Title: rpl31e – Large ribosomal subunit protein eL31, Methanococcus maripaludis

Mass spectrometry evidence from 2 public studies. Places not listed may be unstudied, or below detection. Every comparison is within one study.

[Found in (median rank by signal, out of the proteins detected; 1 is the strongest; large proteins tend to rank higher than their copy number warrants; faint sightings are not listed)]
cultured cells (Methanococcus maripaludis with Desulfovibrio vulgaris)  no. 97 of 3000 (1 study)
cultured cells  no. 240 of 1200 (2 studies, 8 to 470)

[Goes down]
syntrophic coculture of Methanococcus maripaludis and Desulfovibrio vulgaris; HR2 coculture sample 1000 vs ancestral coculture: 1.6-fold (n=5)